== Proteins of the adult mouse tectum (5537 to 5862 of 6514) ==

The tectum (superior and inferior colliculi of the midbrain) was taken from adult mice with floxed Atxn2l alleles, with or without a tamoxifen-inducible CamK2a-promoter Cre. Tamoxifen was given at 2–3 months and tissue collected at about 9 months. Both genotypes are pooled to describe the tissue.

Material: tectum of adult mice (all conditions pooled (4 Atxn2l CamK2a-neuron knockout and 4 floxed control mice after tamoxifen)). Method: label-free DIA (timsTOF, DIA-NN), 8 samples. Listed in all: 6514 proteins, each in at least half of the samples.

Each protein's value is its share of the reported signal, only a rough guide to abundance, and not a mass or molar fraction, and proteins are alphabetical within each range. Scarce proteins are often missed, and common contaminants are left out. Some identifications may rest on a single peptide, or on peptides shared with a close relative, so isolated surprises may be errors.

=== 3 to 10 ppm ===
  ABCB5
  ABHD17C
  ABRACL
  ACAD10
  ACAP3
  ACTL6A
  ADCY6
  ALDH1L2
  ALK
  ANAPC11
  ANAPC5
  ANKH
  AP4M1
  ARHGAP20
  ARHGAP33
  ARHGEF18
  ASCC3
  ATG14
  ATN1
  B3GLCT
  BABAM1
  BAG1
  BCAR3
  BOK
  BRD9
  BRINP3
  BRMS1L
  BTAF1
  C7orf25
  C8orf34
  CAAP1
  CABLES1
  CALY
  CASP9
  CCDC28B
  CCP110
  CD99L2
  CDADC1
  CDH12
  CDH22
  CDIP1
  CDK5R1
  CEMIP2
  CEP290
  CEP97
  Cilia- and flagella-associated protein 300 (CFAP300) from Monodelphis domestica
  CHAC2
  CHCHD7
  CHD8
  CKMT2
  CLASRP
  CNEP1R1
  CNPY4
  COBL
  COL4A6
  COL6A2
  CRLF3
  CRYBG3
  CSNK1G2
  CTHRC1
  CTU2
  CXXC1
  DACT3
  DAPK3
  DCAF5
  DDX41
  DENND4C
  DENND6B
  DHCR24
  DHRS13
  DHX35
  DHX57
  DIPK1A
  DLG5
  DNAJC24
  DNPEP
  DOP1B
  DPF1
  DPH6
  DYRK1B
  ECEL1
  EEIG1
  EEIG2
  EFNA3
  EIF2A
  EIF2AK4
  EMG1
  EML3
  EPB41L5
  EPHA5
  ERCC4
  ERMP1
  ESRRG
  ETFRF1
  EXTL3
  F2
  FAM89B
  FBXO4
  FBXW11
  FEZ2
  FGD1
  FHIP2B
  FKBP9
  FLCN
  FUT11
  FUT8
  GEMIN5
  GLA
  GNL3L
  GOLIM4
  GPC6
  GPR26
  GRAMD1A
  GRIK3
  GRK5
  GRK6
  GTF2E2
  GUSB
  HDAC9
  HPF1
  IFT140
  IGFBP7
  IMP3
  ING1
  INPP5K
  INTS4
  IRAK1
  IRAK4
  ITIH1
  JAK2
  JUND
  KAT5
  KAT7
  KCNH5
  KCNIP1
  KCNJ16
  KCTD1
  KDM2A
  KIFC3
  KLHL36
  KLHL7
  KNDC1
  LAMTOR4
  LDB2
  LRCH3
  LRP4
  LRRC1
  LRRC8B
  LURAP1
  LYRM2
  MAB21L1
  MAN1A2
  MAST4
  MBD3
  MCM2
  MCMBP
  MED10
  MED16
  MED27
  MGP
  MMS19
  MOCS1
  MON1A
  MORC3
  MOSPD1
  MRPL9
  MSRB3
  MTFMT
  MTO1
  MVK
  MYL3
  MYL4
  MYO3B
  NADK
  NANOS1
  NEMF
  NFX1
  NFYB
  NHLRC2
  NMD3
  NOA1
  NOL10
  NRG3
  NUDT3
  NXPH3
  ORAI2
  OTUB2
  OTUD5
  PAK4
  PALMD
  PARD6B
  PARG
  PBX3
  PCDH8
  PCDHGC5
  PCID2
  PCNX1
  PDE9A
  PGAP4
  PHKG1
  PIK3C2A
  PIPOX
  PLEK
  PLEKHA2
  PLEKHM2
  PLXDC2
  PNISR
  POLR3A
  POLR3B
  POMC
  POMGNT1
  PON2
  POP1
  PPFIBP1
  PPP1R11
  PPT2
  PRAF2
  PRKCH
  PRMT3
  PRMT9
  PRPF39
  PRR12
  PTPRO
  PUS1
  R3HCC1
  RAB34
  RAD50
  RAI14
  RASGEF1A
  RASIP1
  RBFOX3
  RBM15B
  RBM28
  RBPJ
  RC3H1
  RCOR3
  RECK
  RELN
  RENBP
  RFC1
  RFC2
  RGL1
  RHOBTB2
  RINT1
  RIT1
  RMDN1
  RNF149
  RNF150
  RPA3
  RTN4RL2
  SAMD4B
  SCRIB
  SEC24D
  SENP8
  SERPINI1
  SGPL1
  SIRT4
  SLC23A2
  SLC2A13
  SLC30A1
  SLC35B1
  SLC35F3
  SLC9A9
  SMARCA1
  SMARCC1
  SMC6
  SMNDC1
  SMYD2
  SNX8
  SORCS1
  SPCS3
  SPEG
  SPEN
  SPIRE2
  SPRED3
  SSH2
  STARD3
  STEEP1
  STX18
  STXBP4
  SUDS3
  SUMF1
  SUN1
  SYF2
  SYTL5
  TADA3
  TAF10
  TAF12
  TBC1D23
  TBC1D8B
  TERF2
  TFB1M
  TIMM17B
  TIMM21
  TMCO3
  Transmembrane protein 143 isoform X2 (TMEM143) from Erinaceus europaeus
  TM222 protein (Tmem222) from Larus smithsonianus
  Transmembrane protein 230 (TMEM230) from Trichinella britovi
  TNFRSF21
  TNS2
  TPST1
  TRIM44
  TRIM56
  TRUB1
  TSR1
  TTC39B
  TTLL7
  TUSC2
  UBE2E1
  UGDH
  UHRF2
  USP34
  UTP4
  VRK1
  VWC2
  VWC2L
  XRCC6
  YOD1
  YPEL5
  ZBTB16
  ZFHX3
  ZFP37
  ZKSCAN1
  ZNF768
  ZNF830
  ZSCAN26